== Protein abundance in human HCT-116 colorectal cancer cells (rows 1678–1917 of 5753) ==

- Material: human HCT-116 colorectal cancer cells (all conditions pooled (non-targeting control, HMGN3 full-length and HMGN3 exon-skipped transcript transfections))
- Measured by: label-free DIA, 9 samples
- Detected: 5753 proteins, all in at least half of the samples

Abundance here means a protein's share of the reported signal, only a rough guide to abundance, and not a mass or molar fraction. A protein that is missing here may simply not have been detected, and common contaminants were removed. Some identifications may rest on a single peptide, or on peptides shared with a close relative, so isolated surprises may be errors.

1678. NDUFA5 [92 ppm]
1679. RBM26 [92 ppm]
1680. SEC31A [92 ppm]
1681. NUP62 [92 ppm]
1682. MRPL3 [92 ppm]
1683. SHPK [92 ppm]
1684. CHMP2A [92 ppm]
1685. NHP2 [92 ppm]
1686. FLYWCH2 [92 ppm]
1687. SUMO2 [92 ppm]
1688. LSS [92 ppm]
1689. MEPCE [92 ppm]
1690. WDR82 [92 ppm]
1691. C11orf68 [92 ppm]
1692. ISYNA1 [92 ppm]
1693. TMEM41B [92 ppm]
1694. ST14 [91 ppm]
1695. EIF4EBP1 [91 ppm]
1696. NUP58 [91 ppm]
1697. NAE1 [91 ppm]
1698. UBE2E1 [91 ppm]
1699. ACAD9 [91 ppm]
1700. DDX10 [91 ppm]
1701. METAP2 [91 ppm]
1702. NUFIP2 [91 ppm]
1703. NKRF [90 ppm]
1704. POLR2C [90 ppm]
1705. RAB5A [90 ppm]
1706. PCK2 [90 ppm]
1707. DDX49 [90 ppm]
1708. FAM241B [90 ppm]
1709. PDCD6 [90 ppm]
1710. WBP11 [90 ppm]
1711. ATXN10 [90 ppm]
1712. DBI [90 ppm]
1713. TUBGCP5 [90 ppm]
1714. THOP1 [90 ppm]
1715. RALA [90 ppm]
1716. HACD2 [89 ppm]
1717. KLC1 [89 ppm]
1718. CKS1B [89 ppm]
1719. ATP1B1 [89 ppm]
1720. BRD2 [89 ppm]
1721. PIN1 [89 ppm]
1722. LARP4 [89 ppm]
1723. NDUFV2 [89 ppm]
1724. MBOAT7 [89 ppm]
1725. XAB2 [89 ppm]
1726. MRPS16 [89 ppm]
1727. CCDC137 [89 ppm]
1728. DYNC1LI1 [89 ppm]
1729. CWC15 [89 ppm]
1730. TRMT10C [89 ppm]
1731. TOR1AIP2 [89 ppm]
1732. WDR55 [89 ppm]
1733. FANCI [89 ppm]
1734. DNAJB4 [88 ppm]
1735. NUP160 [88 ppm]
1736. RPRD1A [88 ppm]
1737. LYAR [88 ppm]
1738. AQR [88 ppm]
1739. ISCU [88 ppm]
1740. TM9SF2 [88 ppm]
1741. CTDP1 [88 ppm]
1742. NUP85 [88 ppm]
1743. SUPV3L1 [88 ppm]
1744. RBM17 [88 ppm]
1745. MRM3 [88 ppm]
1746. PACSIN2 [88 ppm]
1747. RABL6 [88 ppm]
1748. ESYT1 [88 ppm]
1749. MRPL58 [88 ppm]
1750. PPME1 [88 ppm]
1751. HTATSF1 [87 ppm]
1752. CSPG4 [87 ppm]
1753. RAP1GDS1 [87 ppm]
1754. VBP1 [87 ppm]
1755. P3H1 [87 ppm]
1756. COX20 [87 ppm]
1757. RGS10 [87 ppm]
1758. ELP3 [87 ppm]
1759. KNSTRN [87 ppm]
1760. AKAP8L [87 ppm]
1761. ITPR3 [87 ppm]
1762. MTA1 [87 ppm]
1763. MICB [87 ppm]
1764. ATL2 [87 ppm]
1765. TRUB1 [87 ppm]
1766. UBXN4 [87 ppm]
1767. PM20D2 [87 ppm]
1768. ARPP19 [87 ppm]
1769. PBK [86 ppm]
1770. CCDC6 [86 ppm]
1771. UTP14A [86 ppm]
1772. HSPA14 [86 ppm]
1773. SEC24C [86 ppm]
1774. NDUFB8 [86 ppm]
1775. DNAAF5 [86 ppm]
1776. NOL6 [86 ppm]
1777. NME3 [86 ppm]
1778. NANS [86 ppm]
1779. RBM3 [86 ppm]
1780. SEC63 [86 ppm]
1781. NDUFAB1 [85 ppm]
1782. SLC9A3R2 [85 ppm]
1783. EBP [85 ppm]
1784. CRIP1 [85 ppm]
1785. PEF1 [85 ppm]
1786. LARP4B [85 ppm]
1787. SPRY4 [85 ppm]
1788. PDLIM1 [85 ppm]
1789. ADSS2 [85 ppm]
1790. ERMP1 [85 ppm]
1791. RELA [85 ppm]
1792. STUB1 [85 ppm]
1793. SERF2 [85 ppm]
1794. SFXN3 [85 ppm]
1795. SSU72 [85 ppm]
1796. HMOX2 [85 ppm]
1797. CPSF2 [85 ppm]
1798. CERS2 [84 ppm]
1799. UBXN7 [84 ppm]
1800. TM9SF3 [84 ppm]
1801. UBR4 [84 ppm]
1802. SPTLC1 [84 ppm]
1803. HSDL1 [84 ppm]
1804. GYG1 [84 ppm]
1805. MRPL13 [84 ppm]
1806. MRPS7 [84 ppm]
1807. TMA7 [84 ppm]
1808. PACSIN3 [84 ppm]
1809. MRPL40 [84 ppm]
1810. MDC1 [84 ppm]
1811. BAD [84 ppm]
1812. TMEM230 [84 ppm]
1813. NIFK [84 ppm]
1814. SEPTIN10 [84 ppm]
1815. LRCH1 [83 ppm]
1816. AGPS [83 ppm]
1817. SH3PXD2B [83 ppm]
1818. TBCD [83 ppm]
1819. PLCB3 [83 ppm]
1820. DIMT1 [83 ppm]
1821. INCENP [83 ppm]
1822. TMEM205 [83 ppm]
1823. PXN [83 ppm]
1824. ZNRD2 [83 ppm]
1825. SLTM [83 ppm]
1826. TRIOBP [83 ppm]
1827. POLR1D [83 ppm]
1828. CORO1B [83 ppm]
1829. PGM2 [83 ppm]
1830. AK6 [83 ppm]
1831. ILKAP [82 ppm]
1832. CNOT1 [82 ppm]
1833. WTAP [82 ppm]
1834. MFN2 [82 ppm]
1835. DERPC [82 ppm]
1836. WASF2 [82 ppm]
1837. BAIAP2 [82 ppm]
1838. SMIM20 [82 ppm]
1839. DCTN1 [82 ppm]
1840. GPS1 [82 ppm]
1841. TERF2IP [82 ppm]
1842. RBBP4 [82 ppm]
1843. COLGALT2 [82 ppm]
1844. GMPR2 [82 ppm]
1845. MPHOSPH6 [82 ppm]
1846. UTP15 [82 ppm]
1847. SYAP1 [82 ppm]
1848. DAP [82 ppm]
1849. CTR9 [82 ppm]
1850. STXBP2 [82 ppm]
1851. PAK1IP1 [82 ppm]
1852. UGP2 [81 ppm]
1853. CFDP1 [81 ppm]
1854. MPZL1 [81 ppm]
1855. KIF2C [81 ppm]
1856. SH3BGRL [81 ppm]
1857. GCLM [81 ppm]
1858. NOL7 [81 ppm]
1859. NAPG [81 ppm]
1860. OTUB1 [81 ppm]
1861. SARS2 [81 ppm]
1862. SCO1 [81 ppm]
1863. KLC2 [81 ppm]
1864. DNM2 [81 ppm]
1865. CHMP1B [81 ppm]
1866. PEPD [81 ppm]
1867. PABPN1 [81 ppm]
1868. RCN2 [80 ppm]
1869. RANBP2 [80 ppm]
1870. ZFP36L1 [80 ppm]
1871. UBE2G2 [80 ppm]
1872. SQSTM1 [80 ppm]
1873. UCK2 [80 ppm]
1874. SPINT1 [80 ppm]
1875. XRCC1 [80 ppm]
1876. PAIP1 [80 ppm]
1877. ROCK2 [80 ppm]
1878. BMS1 [80 ppm]
1879. APOO [80 ppm]
1880. PSMB4 [80 ppm]
1881. CCDC50 [80 ppm]
1882. NDUFA13 [80 ppm]
1883. NOSIP [80 ppm]
1884. CIAO1 [80 ppm]
1885. YTHDF2 [80 ppm]
1886. WDR61 [80 ppm]
1887. CDC123 [79 ppm]
1888. IVD [79 ppm]
1889. GPD1L [79 ppm]
1890. COX15 [79 ppm]
1891. LSM14A [79 ppm]
1892. IDH3G [79 ppm]
1893. CHMP5 [79 ppm]
1894. NDUFAF4 [79 ppm]
1895. PEA15 [79 ppm]
1896. CKS2 [79 ppm]
1897. AAAS [79 ppm]
1898. HMBS [79 ppm]
1899. CCDC59 [79 ppm]
1900. SMC4 [79 ppm]
1901. GTF2B [79 ppm]
1902. ATP6V1E1 [79 ppm]
1903. POLR2A [78 ppm]
1904. HIBADH [78 ppm]
1905. POLR2B [78 ppm]
1906. AKR7A2 [78 ppm]
1907. GMFB [78 ppm]
1908. ACADSB [78 ppm]
1909. TWF2 [78 ppm]
1910. ENAH [78 ppm]
1911. SPOUT1 [78 ppm]
1912. AIMP2 [78 ppm]
1913. TIMM8B [78 ppm]
1914. GRWD1 [78 ppm]
1915. CNPY3 [78 ppm]
1916. NPLOC4 [78 ppm]
1917. DAZAP1 [78 ppm]